# Sarcoplasmic/endoplasmic reticulum calcium ATPase regulator ARLN (ARLN), Homo sapiens

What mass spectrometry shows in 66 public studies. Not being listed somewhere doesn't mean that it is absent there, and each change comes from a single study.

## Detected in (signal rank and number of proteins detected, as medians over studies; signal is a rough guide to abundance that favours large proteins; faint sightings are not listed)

- CD4+ CAR-T cells: #1600 of 5100 (1 study)
- LNCaP AI cells: #2000 of 6700 (1 study)
- skin organoid epidermis: #2300 of 7100 (1 study)
- skin-derived mast cells: #2300 of 4100 (1 study)
- neutrophils: #2200 of 3200 (1 study)
- endothelial colony forming cells: #3900 of 8300 (1 study)
- PANC-1 cells: #3900 of 7600 (2 studies, 3300 to 4500)
- A549-ACE2 cells (Homo sapiens with Severe acute respiratory syndrome-related coronavirus): #3400 of 5700 (1 study)
- CD8+ CAR-T cells: #3700 of 6400 (1 study)
- HT-1080 cells: #3900 of 6900 (2 studies, 1800 to 6100)
- iPSC-derived cardiomyocytes: #5000 of 11000 (1 study)
- A549-ACE2 cells (Homo sapiens with Severe acute respiratory syndrome coronavirus 2): #3700 of 5700 (1 study)
- K562 cells: #4400 of 7700 (2 studies, 3400 to 5500)
- MDA-MB-231 cells: #3800 of 5700 (3 studies, 2400 to 3900)
- MD55A3 cells: #4600 of 7700 (1 study)
- SK-MEL-28 cells: #5500 of 11000 (1 study)
- breast tumor: #4400 of 6700 (1 study)
- blood outgrowth endothelial cells: #4900 of 8300 (1 study)
- N/TERT-1 keratinocytes: #4500 of 6900 (1 study)
- mesenchymal stem cells: #4500 of 6800 (1 study)
- A673 cells: #4300 of 6300 (1 study)
- foreskin fibroblasts: #5200 of 9000 (1 study)
- kidney tubular epithelial cells: #5400 of 9200 (1 study)
- A549 cells (Homo sapiens with Influenza A virus): #5200 of 8600 (1 study)
- GSC456 glioblastoma stem cells: #4800 of 7000 (1 study)
- SH-SY5Y cells: #5700 of 9500 (2 studies, 5400 to 6000)
- HEK293 cells: #4900 of 7000 (5 studies, 2100 to 6800)
- 1BR3-hTERT cells: #5100 of 7400 (1 study)
- aortic endothelial cells: #5500 of 8600 (1 study)
- HCT116 cells: #5300 of 7800 (1 study)
- induced pluripotent stem cells: #5600 of 8800 (2 studies, 5600 to 5700)
- gastric cancer cell lines: #5200 of 7500 (1 study)
- embryonic stem cells: #5700 of 9000 (3 studies, 3200 to 6000)
- liver endothelial cells: #5600 of 8400 (1 study)
- PSN1 cells: #5800 of 8900 (1 study)
- lung endothelial cells: #5700 of 8500 (1 study)
- embryoid bodies: #5900 of 9000 (1 study)
- HUVEC: #5900 of 8900 (2 studies)
- IMR-90 cells: #6100 of 8800 (1 study)
- MDA-MB-468 cells: #7300 of 11000 (1 study)

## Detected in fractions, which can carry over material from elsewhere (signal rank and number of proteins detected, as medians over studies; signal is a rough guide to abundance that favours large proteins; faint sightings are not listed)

- MDA-MB-231 cells, membranes: #690 of 4300 (1 study)
- ARPE-19 cells, late endosomes: #620 of 2400 (1 study)

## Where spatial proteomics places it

- endoplasmic reticulum: Flp-In 293 cells, HEK293 cells
- endoplasmic reticulum, including peroxisome: HCC827 cells, NCI-H322 cells

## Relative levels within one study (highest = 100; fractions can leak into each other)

- central nervous system cancer cell lines 100, soft tissue cancer cell lines 89, prostate cancer cell lines 83, breast cancer cell lines 76, down to biliary tract cancer cell lines 29
- BT-549 cells 100, LCC2 cells 70, HCC1569 cells 65, HCC70 cells 61, down to MCF7 cells 42
- SUM149PT cells 100, BT-20 cells 74, MDA-MB-157 cells 71, HCC38 cells 69, down to HCC1143 cells 46

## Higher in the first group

- osteogenic induction for 14 days vs growth medium (day 0), mock control cells, in human ASC/TERT1 adipose-derived mesenchymal stem cells carrying an empty vector: 2.6x (n=3)
- DRESS vs healthy skin, in pan-cytokeratin-positive keratinocytes laser-microdissected from FFPE skin biopsies of people: 1.6x (n=5)
- toxic epidermal necrolysis vs healthy skin, in pan-cytokeratin-positive keratinocytes laser-microdissected from FFPE skin biopsies of people: 1.6x (n=5)
- E326K GCase overexpression vs empty vector, in human Flp-In T-REx HEK293 cells inducibly expressing V5-FLAG-tagged GCase or empty vector: 1.3x (n=2)
- L444P GCase overexpression vs empty vector, in human Flp-In T-REx HEK293 cells inducibly expressing V5-FLAG-tagged GCase or empty vector: 1.4x (n=2)
- MLN4924 vs DMSO in complete medium, in human HEK293T cells: 3x (n=4)
- RSL3 vs vehicle (DMSO), in human HT-1080 fibrosarcoma cells: 1.5x (n=3)
- day 11 of differentiation vs day 0 iPSCs, in human Ff-I01 iPSCs differentiated into hepatocyte-like cells in 2D culture: 1.5x (n=3)
- day 13 of differentiation vs day 0 iPSCs, in human Ff-I01 iPSCs differentiated into hepatocyte-like cells in 2D culture: 2.1x (n=3)
- day 17 of differentiation vs day 0 iPSCs, in human Ff-I01 iPSCs differentiated into hepatocyte-like cells in 2D culture: 13x (n=2)
- day 21 of differentiation vs day 0 iPSCs, in human Ff-I01 iPSCs differentiated into hepatocyte-like cells in 2D culture: 9.9x (n=3)
- erdafitinib-resistant vs parental, in human JMSU1 bladder cancer cells: 2.3x (n=3)
- palbociclib alone (enlarged) vs palbociclib plus Torin1 for 6 days, in human RPE1 cells arrested in G1 with palbociclib: 1.4x (n=3)

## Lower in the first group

- Torin vs DMSO, in cultured human cells (FamC set): 1.4x (n=4)
- Torin plus CK2 inhibitor vs Torin alone, in cultured human cells (FamC set): 1.4x (n=4)
- auxin-induced UPF1 depletion (18 h) vs DMSO, in human HCT116 cells with auxin-inducible degron-tagged UPF1: 2.2x (n=5)
- auxin-induced UPF1 depletion (24 h) vs DMSO, in human HCT116 cells with auxin-inducible degron-tagged UPF1: 1.5x (n=4)
- MG132 vs DMSO in cysteine-free medium, in human HEK293T cells: 1.8x (n=4)
- HNF4A DNA-binding domain deletion vs wild type, at day 9, in hepatic progenitor cells (day 9 of differentiation) derived from human embryonic stem cells: 1.6x (n=4)
- diclofenac vs DMSO vehicle, in human HepG2 hepatoma cells: 1.7x (n=3)
- 10 mM FAC with copper vs 10 mM FAC alone, in human Huh7 hepatoma cells: 2x (n=4)
- Ngn2-induced neurons (18 days) vs hiPSCs, in human hiPSC-derived Ngn2-induced neurons vs human hiPSCs: 3.4x (n=2)
- iPSC 201B7 vs parental dermal fibroblasts, in human induced pluripotent stem cells 201B7 vs human dermal fibroblasts HDF1388 in culture: 1.8x (n=3)
- MALAT1 knockdown vs negative control, in human LM3 hepatocellular carcinoma cells: quantified only in control (n=3)

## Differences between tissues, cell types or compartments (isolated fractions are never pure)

- membrane/organelle fraction vs cytosol, resting cells, in Homo sapiens CD4+ T cells: 8.5x higher (n=3)

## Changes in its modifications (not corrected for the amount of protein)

- S21 phosphorylation (Q8WVX3): vvDD-IL2 vaccinia virus infection vs mock, in human PANC-1 pancreatic carcinoma cells: 1.6x higher (n=4)
- S21 phosphorylation (Q8WVX3): DYRK1A(WT)-SFB overexpression vs parental, in human RPE-1 retinal pigment epithelial cells: 1.5x higher (n=4)
- S21 phosphorylation (Q8WVX3): kinase-dead DYRK1A(K188R)-SFB vs wild-type DYRK1A-SFB overexpression, in human RPE-1 retinal pigment epithelial cells: 1.5x lower (n=4)
- S34 phosphorylation (Q8WVX3): copanlisib plus subasumstat (24 h) vs vehicle control (24 h), in human pancreatic ductal adenocarcinoma cells: 2.3x higher (n=3)